**Mfsd8 Major facilitator superfamily domain-containing protein 8 in Mus musculus [Q8BH31]**

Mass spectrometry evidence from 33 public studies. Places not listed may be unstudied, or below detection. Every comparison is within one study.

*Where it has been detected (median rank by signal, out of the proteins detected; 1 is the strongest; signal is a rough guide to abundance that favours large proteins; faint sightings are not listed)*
- C2C12 myotubes: #1500 of 3600 (1 study)
- MIN6 cells: #2800 of 8300 (1 study)
- splenic red pulp macrophages: #3200 of 6400 (1 study)
- gonadal adipose tissue: #3600 of 6400 (1 study)
- brown adipose tissue: #3800 of 7000 (2 studies, 3500 to 4100)
- subcutaneous adipose tissue: #4300 of 8700 (1 study)
- gonadal white adipocytes: #4100 of 7600 (1 study)
- podocytes: #4000 of 7400 (1 study)
- visceral adipose tissue: #4400 of 8700 (1 study)
- liver: #4200 of 8000 (4 studies, 2900 to 4800)
- primary neurons: #5100 of 9200 (1 study)
- pancreatic islets: #5100 of 8500 (2 studies, 4900 to 5300)
- embryonic fibroblasts: #5600 of 8800 (1 study)

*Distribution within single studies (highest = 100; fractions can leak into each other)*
- fractions of 4T1 cells: motile vesicles 100, blebbisomes 51, 2800 g pellet 51, small extracellular vesicles 46, down to large extracellular vesicles 20

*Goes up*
- CD3/CD28 activation for 24 h vs non-stimulated, empty vector, in primary CD4+ T cells from mice transduced with an empty vector: 1.7-fold (n=4)
- CD3/CD28 activation for 48 h vs non-stimulated, empty vector, in primary CD4+ T cells from mice transduced with an empty vector: 1.9-fold (n=4)
- CD3/CD28 stimulation for 48 h vs not stimulated, Foxk1 knockout, in CD8+ T cells from wild-type mice: 3.9-fold (n=4)
- Slc6a6 (TauT) knockout vs wild type, in Lin-negative leukemia stem cells sorted from spleens of leukemic mice: 1.6-fold (n=5)
- 450 mOsm/l medium vs 350 mOsm/l control, both at 37 °C, in quiescent primary lung fibroblasts from mice, grown to confluence in culture: 2-fold (n=2)
- IgE and IL-4 vs untreated, in cultured primary mouse mast cells: 1.7-fold (n=4)
- zygotene vs leptotene spermatocytes, in sorted male germ cells from mouse testis: 3.3-fold (n=3)
- high-fat diet vs control diet, in subcutaneous white adipose tissue of adult male C57BL/6 mice: 1.6-fold (n=6)
- cold (5 °C) vs thermoneutral (30 °C), 3 weeks, in subcutaneous white adipose tissue of male C57BL/6J mice: 1.6-fold (n=5)

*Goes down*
- Myc knockout vs control, in splenic follicular B cells from mice, sorted and activated in culture with anti-IgM and IL-4 for 24 h: quantified only in Control (n=3)
- Emc3 knockout vs floxed control, in brown adipose tissue of mice: 2-fold (n=3)
- medium from Atg7 knockout adipocytes vs medium from wild type adipocytes, both on high-fat diet, in medium conditioned for 24 h by gonadal white adipose tissue adipocytes from high-fat-diet-fed mice: 2.1-fold (n=4)
- NPLC0393 vs no NPLC0393, both with CCl4, in liver of male C57BL/6 mice: 1.3-fold (n=3)
- Ndufs4 knockout vs non-targeting control, in allograft tumors of mouse melanoma cells grown in C57BL/6 mice: 1.4-fold (n=4)

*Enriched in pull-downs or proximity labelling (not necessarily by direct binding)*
- LysoTag lysosome IP vs mock IP, wild-type VPS35, in anti-HA pull-downs from immortalized mouse embryonic fibroblasts: 41-fold (n=6)
- LysoTag lysosome IP vs mock IP, VPS35 D620N, in anti-HA pull-downs from immortalized mouse embryonic fibroblasts: 58-fold (n=6)
- LysoTag lysosome IP vs mock IP, in anti-HA pull-downs from homozygous VPS35 D620N knock-in mouse embryonic fibroblasts: 9.4-fold (n=6)
- TMEM192-3xHA anti-HA LysoIP vs untagged background, cells without human APOE, in anti-HA lysosome immunoprecipitates from mouse Neuro-2a neuroblastoma cells: 6.7-fold (n=3)

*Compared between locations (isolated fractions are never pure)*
- MoVes vs small EVs, in extracellular vesicles from mouse 4T1 breast cancer cells: 2-fold higher (n=3)
- MoVes vs large EVs, in extracellular vesicles from mouse 4T1 breast cancer cells: 3.8-fold higher (n=3)

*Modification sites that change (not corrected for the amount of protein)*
- S18 phosphorylation (Q8BH31): BCNU and auranofin (2 h) vs untreated, both stimulated with insulin, in 3T3-L1 adipocytes differentiated in culture from fibroblasts: 2.5-fold higher (n=4)
- S18 phosphorylation (Q8BH31): insulin stimulation vs no insulin, both untreated, in 3T3-L1 adipocytes differentiated in culture from fibroblasts: 3.9-fold higher (n=4)
- S18 phosphorylation (Q8BH31): insulin (100 nM, 10 min) vs no insulin, in control cells, in mouse 3T3-L1 adipocytes differentiated in culture: 8.7-fold higher (n=6)
- S18 phosphorylation (Q8BH31): insulin (100 nM, 10 min) vs no insulin, in MPQ-treated cells, in mouse 3T3-L1 adipocytes differentiated in culture: 19-fold higher (n=4)
- S18 phosphorylation (Q8BH31): insulin (100 nM, 10 min) vs no insulin, in antimycin A-treated cells, in mouse 3T3-L1 adipocytes differentiated in culture: 6.2-fold higher (n=4)
- S18 phosphorylation (Q8BH31): chronic insulin vs untreated, both insulin-stimulated, in mouse 3T3-L1 adipocytes differentiated in culture: 6-fold lower (n=4); this study has 2 more such comparisons
- S6 phosphorylation (Q8BH31): chronic insulin vs untreated, both insulin-stimulated, in mouse 3T3-L1 adipocytes differentiated in culture: 1.7-fold lower (n=4)
- S6 phosphorylation (Q8BH31): dexamethasone vs untreated, both insulin-stimulated, in mouse 3T3-L1 adipocytes differentiated in culture: 2.7-fold lower (n=4)
- S6 phosphorylation (Q8BH31): dexamethasone vs untreated, both unstimulated, in mouse 3T3-L1 adipocytes differentiated in culture: 2.9-fold lower (n=4)